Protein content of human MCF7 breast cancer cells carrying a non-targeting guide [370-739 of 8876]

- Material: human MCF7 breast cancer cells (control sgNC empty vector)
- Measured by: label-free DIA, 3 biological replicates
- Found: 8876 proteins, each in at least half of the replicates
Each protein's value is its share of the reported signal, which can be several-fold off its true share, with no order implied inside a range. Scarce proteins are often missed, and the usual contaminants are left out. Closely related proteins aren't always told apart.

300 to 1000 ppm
gene	protein_id	protein_name
ACAA2	P42765	3-ketoacyl-CoA thiolase, mitochondrial
ACADVL	P49748	Very long-chain specific acyl-CoA dehydrogenase, mitochondrial
ACOT7	O00154	Cytosolic acyl coenzyme A thioester hydrolase
ACP1	P24666	Low molecular weight phosphotyrosine protein phosphatase
ACSL3	O95573	Fatty acid CoA ligase Acsl3
ACTR2	P61160	Actin-related protein 2
ACTR3	P61158	Actin-related protein 3
ADAR	P55265	Double-stranded RNA-specific adenosine deaminase
ADIRF	Q15847	Adipogenesis regulatory factor
AIMP2	Q13155	Aminoacyl tRNA synthase complex-interacting multifunctional protein 2
ANP32E	Q9BTT0	Acidic leucine-rich nuclear phosphoprotein 32 family member E
ANXA6	P08133	Annexin A6
AP1M2	Q9Y6Q5	AP-1 complex subunit mu-2
AP2A1	O95782	AP-2 complex subunit alpha-1
AP2S1	P53680	AP-2 complex subunit sigma
APEX1	P27695	DNA repair nuclease/redox regulator APEX1
ARHGAP1	Q07960	Rho GTPase-activating protein 1
ARL1	P40616	ADP-ribosylation factor-like protein 1
ARL8A	Q96BM9	ADP-ribosylation factor-like protein 8A
ARPC3	O15145	Actin-related protein 2/3 complex subunit 3
ARPC4	P59998	Actin-related protein 2/3 complex subunit 4
ARPP19	P56211	cAMP-regulated phosphoprotein 19
ASNS	P08243	Asparagine synthetase [glutamine-hydrolyzing]
ATP5F1D	P30049	ATP synthase F(1) complex subunit delta, mitochondrial
ATP5ME	P56385	ATP synthase F(0) complex subunit e, mitochondrial
ATP5MK	Q96IX5	ATP synthase F(0) complex subunit k, mitochondrial
B4DS79	B4DS79	cDNA FLJ56828, highly similar to Adapter-relatedprotein complex 1 beta-1 subunit
BAG3	O95817	BAG family molecular chaperone regulator 3
BAX	Q07812	Apoptosis regulator BAX
BCAP31	P51572	B-cell receptor-associated protein 31
BDH1	Q02338	D-beta-hydroxybutyrate dehydrogenase, mitochondrial
BLVRA	P53004	Biliverdin reductase A
CACYBP	Q9HB71	Calcyclin-binding protein
CALM1/CALM2/CALM3	P0DP23	Calmodulin-1
CAPZB	P47756	F-actin-capping protein subunit beta
CBX3	Q13185	Chromobox protein homolog 3
CCT5	P48643	T-complex protein 1 subunit epsilon
CDC37	Q16543	Hsp90 co-chaperone Cdc37
CDC42	P60953	Cell division control protein 42 homolog
CKAP4	Q07065	Cytoskeleton-associated protein 4
CLNS1A	P54105	Methylosome subunit pICln
CLTC	Q00610	Clathrin heavy chain 1
CNP	P09543	2',3'-cyclic-nucleotide 3'-phosphodiesterase
COPA	P53621	Coatomer subunit alpha
COPB1	P53618	Coatomer subunit beta
COPE	O14579	Coatomer subunit epsilon
COPG1	Q9Y678	Coatomer subunit gamma-1
COPZ1	P61923	Coatomer subunit zeta-1
CORO1B	Q9BR76	Coronin-1B
CRKL	P46109	Crk-like protein
CTNNA1	P35221	Catenin alpha-1
CTTN	Q14247	Src substrate cortactin
CYB5B	O43169	Cytochrome b5 type B
DAD1	P61803	Dolichyl-diphosphooligosaccharide--protein glycosyltransferase subunit DAD1
DBN1	Q16643	Drebrin
DCXR	Q7Z4W1	L-xylulose reductase
DDX1	Q92499	ATP-dependent RNA helicase DDX1
DDX18	Q9NVP1	ATP-dependent RNA helicase DDX18
DEK	P35659	Protein DEK
DHCR7	Q9UBM7	7-dehydrocholesterol reductase
DHX15	O43143	ATP-dependent RNA helicase DHX15
DIAPH1	O60610	Protein diaphanous homolog 1
DLST	P36957	Dihydrolipoyllysine-residue succinyltransferase component of 2-oxoglutarate dehydrogenase complex, mitochondrial
DNAJC8	O75937	DnaJ homolog subfamily C member 8
DNASE2	O00115	Deoxyribonuclease-2-alpha
DNPEP	Q9ULA0	Aspartyl aminopeptidase
DPP3	Q9NY33	Dipeptidyl peptidase 3
DSP	P15924	Desmoplakin
DUT	P33316	Deoxyuridine 5'-triphosphate nucleotidohydrolase, mitochondrial
EBP	Q15125	3-beta-hydroxysteroid-Delta(8),Delta(7)-isomerase
EIF1	P41567	Eukaryotic translation initiation factor 1
EIF2S1	P05198	Eukaryotic translation initiation factor 2 subunit 1
EIF2S3	P41091	Eukaryotic translation initiation factor 2 subunit 3
EIF3B	P55884	Eukaryotic translation initiation factor 3 subunit B
EIF3E	P60228	Eukaryotic translation initiation factor 3 subunit E
EIF3F	O00303	Eukaryotic translation initiation factor 3 subunit F
EIF3G	O75821	Eukaryotic translation initiation factor 3 subunit G
EIF3K	Q9UBQ5	Eukaryotic translation initiation factor 3 subunit K
EIF3L	Q9Y262	Eukaryotic translation initiation factor 3 subunit L
EIF4B	P23588	Eukaryotic translation initiation factor 4B
EIF4E	P06730	Eukaryotic translation initiation factor 4E
EIF4G1	Q04637	Eukaryotic translation initiation factor 4 gamma 1
EIF5	P55010	Eukaryotic translation initiation factor 5
EMC1	Q8N766	ER membrane protein complex subunit 1
ENO2	P09104	Gamma-enolase
EPPK1	P58107	Epiplakin
EPRS1	P07814	Bifunctional glutamate/proline--tRNA ligase
ERP44	Q9BS26	Endoplasmic reticulum resident protein 44
ETFA	P13804	Electron transfer flavoprotein subunit alpha, mitochondrial
EZR	P15311	Ezrin
FABP5	Q01469	Fatty acid-binding protein 5
FBL	P22087	rRNA 2'-O-methyltransferase fibrillarin
FH	P07954	Fumarate hydratase, mitochondrial
FKBP10	Q96AY3	Peptidyl-prolyl cis-trans isomerase FKBP10
FKBP2	P26885	Peptidyl-prolyl cis-trans isomerase FKBP2
FSCN1	Q16658	Fascin
G3BP1	Q13283	Ras GTPase-activating protein-binding protein 1
GDI1	P31150	Rab GDP dissociation inhibitor alpha
GLRX3	O76003	Glutaredoxin-3
GLUD1	P00367	Glutamate dehydrogenase 1, mitochondrial
GMPS	P49915	GMP synthase [glutamine-hydrolyzing]
GOT2	P00505	Aspartate aminotransferase, mitochondrial
GPNMB	Q14956	Transmembrane glycoprotein NMB
GSTM3	P21266	Glutathione S-transferase Mu 3
GSTO1	P78417	Glutathione S-transferase omega-1
GTF2I	P78347	General transcription factor II-I
H2BC12L	P57053	Histone H2B type F-S
HACD3	Q9P035	Very-long-chain (3R)-3-hydroxyacyl-CoA dehydratase 3
HADH	Q16836	Hydroxyacyl-coenzyme A dehydrogenase, mitochondrial
HADHA	P40939	Trifunctional enzyme subunit alpha, mitochondrial
HADHB	P55084	Trifunctional enzyme subunit beta, mitochondrial
HARS1	P12081	Histidine--tRNA ligase, cytoplasmic
HDAC2	Q92769	Histone deacetylase 2
HDGF	P51858	Hepatoma-derived growth factor
HEXB	P07686	Beta-hexosaminidase subunit beta
HK1	P19367	Hexokinase-1
HM13	Q8TCT9	Signal peptide peptidase
HNRNPDL	O14979	Heterogeneous nuclear ribonucleoprotein D-like
HNRNPL	P14866	Heterogeneous nuclear ribonucleoprotein L
HNRNPUL2	Q1KMD3	Heterogeneous nuclear ribonucleoprotein U-like protein 2
HSBP1	O75506	Heat shock factor-binding protein 1
HSD17B4	P51659	Peroxisomal multifunctional enzyme type 2
HSPH1	Q92598	Heat shock protein 105 kDa
HYOU1	Q9Y4L1	Hypoxia up-regulated protein 1
IMPDH2	P12268	Inosine-5'-monophosphate dehydrogenase 2
IPO7	O95373	Importin-7
IQGAP1	P46940	Ras GTPase-activating-like protein IQGAP1
JUP	P14923	Junction plakoglobin
KHDRBS1	Q07666	KH domain-containing, RNA-binding, signal transduction-associated protein 1
KHSRP	Q92945	Far upstream element-binding protein 2
LASP1	Q14847	LIM and SH3 domain protein 1
LMNB1	P20700	Lamin-B1
LSM3	P62310	U6 snRNA-associated Sm-like protein LSm3
LTV1	Q96GA3	Protein LTV1 homolog
MAP4	P27816	Microtubule-associated protein 4
MAPRE1	Q15691	Microtubule-associated protein RP/EB family member 1
MAT2A	P31153	S-adenosylmethionine synthase isoform type-2
MATR3	P43243	Matrin-3
MCM3	P25205	DNA replication licensing factor MCM3
MCM7	P33993	DNA replication licensing factor MCM7
MGST1	P10620	Microsomal glutathione S-transferase 1
MLEC	Q14165	Malectin
MOGS	Q13724	Mannosyl-oligosaccharide glucosidase
MRPL45	Q9BRJ2	Large ribosomal subunit protein mL45
MRPS23	Q9Y3D9	Small ribosomal subunit protein mS23
MTPN	P58546	Myotrophin
MYO6	Q9UM54	Unconventional myosin-VI
NAP1L4	Q99733	Nucleosome assembly protein 1-like 4
NAXE	Q8NCW5	NAD(P)H-hydrate epimerase
NDUFA4	O00483	Cytochrome c oxidase subunit NDUFA4
NDUFAB1	O14561	Acyl carrier protein, mitochondrial
NIPSNAP1	Q9BPW8	Protein NipSnap homolog 1
NOLC1	Q14978	Nucleolar and coiled-body phosphoprotein 1
NOP56	O00567	Nucleolar protein 56
NOP58	Q9Y2X3	Nucleolar protein 58
NPEPPS	P55786	Puromycin-sensitive aminopeptidase
NSUN2	Q08J23	RNA cytosine C(5)-methyltransferase NSUN2
NUDC	Q9Y266	Nuclear migration protein nudC
NUP205	Q92621	Nuclear pore complex protein Nup205
NUP210	Q8TEM1	Nuclear pore membrane glycoprotein 210
NUP93	Q8N1F7	Nuclear pore complex protein Nup93
NUTF2	P61970	Nuclear transport factor 2
OAT	P04181	Ornithine aminotransferase, mitochondrial
OTUB1	Q96FW1	Ubiquitin thioesterase OTUB1
P4HB	P07237	Protein disulfide-isomerase
PARK7	Q99497	Parkinson disease protein 7
PDAP1	Q13442	28 kDa heat- and acid-stable phosphoprotein
PFDN2	Q9UHV9	Prefoldin subunit 2
PFDN5	Q99471	Prefoldin subunit 5
PFKL	P17858	ATP-dependent 6-phosphofructokinase, liver type
PFN2	P35080	Profilin-2
PGD	P52209	6-phosphogluconate dehydrogenase, decarboxylating
PKP3	Q9Y446	Plakophilin-3
PLOD2	O00469	Procollagen-lysine,2-oxoglutarate 5-dioxygenase 2
PLOD3	O60568	Multifunctional procollagen lysine hydroxylase and glycosyltransferase LH3
POR	P16435	NADPH--cytochrome P450 reductase
PPME1	Q9Y570	Protein phosphatase methylesterase 1
PPP1CA	P62136	Serine/threonine-protein phosphatase PP1-alpha catalytic subunit
PPP2R1A	P30153	Serine/threonine-protein phosphatase 2A 65 kDa regulatory subunit A alpha isoform
PRPF6	O94906	Pre-mRNA-processing factor 6
PRPF8	Q6P2Q9	Pre-mRNA-processing-splicing factor 8
PRR14L	Q5THK1	Protein PRR14L
PSMA5	P28066	Proteasome subunit alpha type-5
PSMA6	P60900	Proteasome subunit alpha type-6
PSMA7	O14818	Proteasome subunit alpha type-7
PSMB2	P49721	Proteasome subunit beta type-2
PSMB5	P28074	Proteasome subunit beta type-5
PSMC4	P43686	26S proteasome regulatory subunit 6B
PSMC5	P62195	26S proteasome regulatory subunit 8
PSMD1	Q99460	26S proteasome non-ATPase regulatory subunit 1
PSMD12	O00232	26S proteasome non-ATPase regulatory subunit 12
PSMD14	O00487	26S proteasome non-ATPase regulatory subunit 14
PSMD2	Q13200	26S proteasome non-ATPase regulatory subunit 2
PSMD6	Q15008	26S proteasome non-ATPase regulatory subunit 6
PSMD7	P51665	26S proteasome non-ATPase regulatory subunit 7
PSMD8	P48556	26S proteasome non-ATPase regulatory subunit 8
PSPC1	Q8WXF1	Paraspeckle component 1
PYCR1	P32322	Pyrroline-5-carboxylate reductase 1, mitochondrial
PYGB	P11216	Glycogen phosphorylase, brain form
RAB11B	Q15907	Ras-related protein Rab-11B
RAB13	P51153	Ras-related protein Rab-13
RAB21	Q9UL25	Ras-related protein Rab-21
RAB5A	P20339	Ras-related protein Rab-5A
RAB5C	P51148	Ras-related protein Rab-5C
RAD23B	P54727	UV excision repair protein RAD23 homolog B
RARS1	P54136	Arginine--tRNA ligase, cytoplasmic
RBBP4	Q09028	Histone-binding protein RBBP4
RBBP7	Q16576	Histone-binding protein RBBP7
RBM14	Q96PK6	RNA-binding protein 14
RBM4	Q9BWF3	RNA-binding protein 4
RCC2	Q9P258	Protein RCC2
REEP5	Q00765	Receptor expression-enhancing protein 5
RIDA	P52758	2-iminobutanoate/2-iminopropanoate deaminase
RPL10	P27635	Large ribosomal subunit protein uL16
RPL17	P18621	Large ribosomal subunit protein uL22
RPL18A	Q02543	Large ribosomal subunit protein eL20
RPL21	P46778	Large ribosomal subunit protein eL21
RPL3	P39023	Large ribosomal subunit protein uL3
RPL37A	P61513	Large ribosomal subunit protein eL43
RPL4	P36578	Large ribosomal subunit protein uL4
RPL7	P18124	Large ribosomal subunit protein uL30
RPN2	P04844	Dolichyl-diphosphooligosaccharide--protein glycosyltransferase subunit 2
RPS11	P62280	Small ribosomal subunit protein uS17
RPS20	P60866	Small ribosomal subunit protein uS10
RPS27	P42677	Small ribosomal subunit protein eS27
RRM1	P23921	Ribonucleoside-diphosphate reductase large subunit
RTCB	Q9Y3I0	RNA-splicing ligase RtcB homolog
SAFB2	Q14151	Scaffold attachment factor B2
SAMM50	Q9Y512	Sorting and assembly machinery component 50 homolog
SCD	O00767	Stearoyl-CoA desaturase
SCP2	P22307	Sterol carrier protein 2
SEC11A	P67812	Signal peptidase complex catalytic subunit SEC11A
SEC22B	O75396	Vesicle-trafficking protein SEC22b
SEPTIN9	Q9UHD8	Septin-9
SF3A1	Q15459	Splicing factor 3A subunit 1
SF3A3	Q12874	Splicing factor 3A subunit 3
SFN	P31947	14-3-3 protein sigma
SNRNP200	O75643	U5 small nuclear ribonucleoprotein 200 kDa helicase
SNRPA1	P09661	U2 small nuclear ribonucleoprotein A'
SNRPD3	P62318	Small nuclear ribonucleoprotein Sm D3
SNRPF	P62306	Small nuclear ribonucleoprotein F
SSB	P05455	Lupus La protein
SSR4	P51571	Translocon-associated protein subunit delta
SSRP1	Q08945	FACT complex subunit SSRP1
STARD10	Q9Y365	START domain-containing protein 10
STAT1	P42224	Signal transducer and activator of transcription 1-alpha/beta
STRBP	Q96SI9	Spermatid perinuclear RNA-binding protein
SUPT16H	Q9Y5B9	FACT complex subunit SPT16
TARS1	P26639	Threonine--tRNA ligase 1, cytoplasmic
TCP1	P17987	T-complex protein 1 subunit alpha
TFF1	P04155	Trefoil factor 1
TFRC	P02786	Transferrin receptor protein 1
TIMM13	Q9Y5L4	Mitochondrial import inner membrane translocase subunit Tim13
TMED9	Q9BVK6	Transmembrane emp24 domain-containing protein 9
TMX1	Q9H3N1	Thioredoxin-related transmembrane protein 1
TOMM40	O96008	Mitochondrial import receptor subunit TOM40 homolog
TOP2A	P11388	DNA topoisomerase 2-alpha
TPD52	P55327	Tumor protein D52
TPD52L2	O43399	Tumor protein D54
TPM3	P06753	Tropomyosin alpha-3 chain
TRIR	Q9BQ61	Telomerase RNA component interacting RNase
TRMT112	Q9UI30	Multifunctional methyltransferase subunit TRM112-like protein
TUBA4A	P68366	Tubulin alpha-4A chain
TUBB4A	P04350	Tubulin beta-4A chain
TXNDC17	Q9BRA2	Thioredoxin domain-containing protein 17
TXNRD1	Q16881	Thioredoxin reductase 1, cytoplasmic
U2AF2	P26368	Splicing factor U2AF 65 kDa subunit
UBE2I	P63279	SUMO-conjugating enzyme UBC9
UBE2K	P61086	Ubiquitin-conjugating enzyme E2 K
UBE2M	P61081	NEDD8-conjugating enzyme Ubc12
UCHL5	Q9Y5K5	Ubiquitin carboxyl-terminal hydrolase isozyme L5
UGP2	Q16851	UTP--glucose-1-phosphate uridylyltransferase
UQCRB	P14927	Cytochrome b-c1 complex subunit 7
UQCRC1	P31930	Cytochrome b-c1 complex subunit 1, mitochondrial
VARS1	P26640	Valine--tRNA ligase
VAT1	Q99536	Synaptic vesicle membrane protein VAT-1 homolog
VBP1	P61758	Prefoldin subunit 3
WDR1	O75083	WD repeat-containing protein 1
WDR44	Q5JSH3	WD repeat-containing protein 44
XPOT	O43592	Exportin-T
YARS1	P54577	Tyrosine--tRNA ligase, cytoplasmic
YBX3	P16989	Y-box-binding protein 3
ZNF324	O75467	Zinc finger protein 324A

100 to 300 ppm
gene	accession	name
ACADM	P11310	Medium-chain specific acyl-CoA dehydrogenase, mitochondrial
ACAT1	P24752	Acetyl-CoA acetyltransferase, mitochondrial
AIFM1	O95831	Apoptosis-inducing factor 1, mitochondrial
AK4	P27144	Adenylate kinase 4, mitochondrial
ALDH4A1	P30038	Delta-1-pyrroline-5-carboxylate dehydrogenase, mitochondrial
ALYREF	Q86V81	THO complex subunit 4
ANXA7	P20073	Annexin A7
AP1B1	Q10567	AP-1 complex subunit beta-1
AP2M1	Q96CW1	AP-2 complex subunit mu
ARF6	P62330	ADP-ribosylation factor 6
ARFGEF2	Q9Y6D5	Brefeldin A-inhibited guanine nucleotide-exchange protein 2
ARHGEF1	Q92888	Rho guanine nucleotide exchange factor 1
ATL2	Q8NHH9	Atlastin-2
COX7A2	P14406	Cytochrome c oxidase subunit 7A2, mitochondrial
CPNE2	Q96FN4	Copine-2
CTPS1	P17812	CTP synthase 1
CYCS	P99999	Cytochrome c
DDB1	Q16531	DNA damage-binding protein 1
DDX23	Q9BUQ8	Probable ATP-dependent RNA helicase DDX23
DDX46	Q7L014	Probable ATP-dependent RNA helicase DDX46
ECI1	P42126	Enoyl-CoA delta isomerase 1, mitochondrial
EEF1A2	Q05639	Elongation factor 1-alpha 2
EFTUD2	Q15029	116 kDa U5 small nuclear ribonucleoprotein component
EIF3C	Q99613	Eukaryotic translation initiation factor 3 subunit C
EIF4A3	P38919	Eukaryotic initiation factor 4A-III
EWSR1	Q01844	RNA-binding protein EWS
GALK1	P51570	Galactokinase
GARS1	P41250	Glycine--tRNA ligase
GART	P22102	Trifunctional purine biosynthetic protein adenosine-3
GFPT1	Q06210	Glutamine--fructose-6-phosphate aminotransferase [isomerizing] 1
HCFC1	P51610	Host cell factor 1
HNRNPH3	P31942	Heterogeneous nuclear ribonucleoprotein H3
IDE	P14735	Insulin-degrading enzyme
IDH3A	P50213	Isocitrate dehydrogenase [NAD] subunit alpha, mitochondrial
IPO4	Q8TEX9	Importin-4
ISYNA1	Q9NPH2	Inositol-3-phosphate synthase 1
KIF5B	P33176	Kinesin-1 heavy chain
KPNB1	Q14974	Importin subunit beta-1
LMAN1	P49257	Protein ERGIC-53
LTA4H	P09960	Leukotriene A-4 hydrolase
LXN	Q9BS40	Latexin
MANF	P55145	Mesencephalic astrocyte-derived neurotrophic factor
MCM2	P49736	DNA replication licensing factor MCM2
MCM4	P33991	DNA replication licensing factor MCM4
ME1	P48163	NADP-dependent malic enzyme
NDRG1	Q92597	Protein NDRG1
NSDHL	Q15738	Sterol-4-alpha-carboxylate 3-dehydrogenase, decarboxylating
NSF	P46459	Vesicle-fusing ATPase
NUMA1	Q14980	Nuclear mitotic apparatus protein 1
PCK2	Q16822	Phosphoenolpyruvate carboxykinase [GTP], mitochondrial
PDHA1	P08559	Pyruvate dehydrogenase E1 component subunit alpha, somatic form, mitochondrial
PFDN1	O60925	Prefoldin subunit 1
PFDN4	Q9NQP4	Prefoldin subunit 4
PGAM5	Q96HS1	Serine/threonine-protein phosphatase PGAM5, mitochondrial
PGLS	O95336	6-phosphogluconolactonase
PRMT1	Q99873	Protein arginine N-methyltransferase 1
PRPF3	O43395	U4/U6 small nuclear ribonucleoprotein Prp3
PRPF31	Q8WWY3	U4/U6 small nuclear ribonucleoprotein Prp31
PRPF40A	O75400	Pre-mRNA-processing factor 40 homolog A
PSMD3	O43242	26S proteasome non-ATPase regulatory subunit 3
PTBP1	P26599	Polypyrimidine tract-binding protein 1
RAB18	Q9NP72	Ras-related protein Rab-18
RAB2A	P61019	Ras-related protein Rab-2A
RAB3D	O95716	Ras-related protein Rab-3D
RAB6A	P20340	Ras-related protein Rab-6A
RNPEP	Q9H4A4	Aminopeptidase B
RPL8	P62917	Large ribosomal subunit protein uL2
RSL1D1	O76021	Ribosomal L1 domain-containing protein 1
SBDS	Q9Y3A5	Ribosome maturation protein SBDS
SEC13	P55735	Protein SEC13 homolog
SERBP1	Q8NC51	SERPINE1 mRNA-binding protein 1
SFPQ	P23246	Splicing factor, proline- and glutamine-rich
SLC25A6	P12236	ADP/ATP translocase 3
SNRPC	P09234	U1 small nuclear ribonucleoprotein C
SNRPGP15/SNRPG	A8MWD9	Putative small nuclear ribonucleoprotein G-like protein 15
SPTAN1	Q13813	Spectrin alpha chain, non-erythrocytic 1
SRP9	P49458	Signal recognition particle 9 kDa protein
SRSF11	Q05519	Serine/arginine-rich splicing factor 11
STOML2	Q9UJZ1	Stomatin-like protein 2, mitochondrial
STRAP	Q9Y3F4	Serine-threonine kinase receptor-associated protein
SUB1	P53999	Activated RNA polymerase II transcriptional coactivator p15
TATDN1	Q6P1N9	Deoxyribonuclease TATDN1
TIAL1	Q01085	Nucleolysin TIAR
UBE2Z	Q9H832	Ubiquitin-conjugating enzyme E2 Z
UBTF	P17480	Nucleolar transcription factor 1
UGGT1	Q9NYU2	UDP-glucose:glycoprotein glucosyltransferase 1
XRN2	Q9H0D6	5'-3' exoribonuclease 2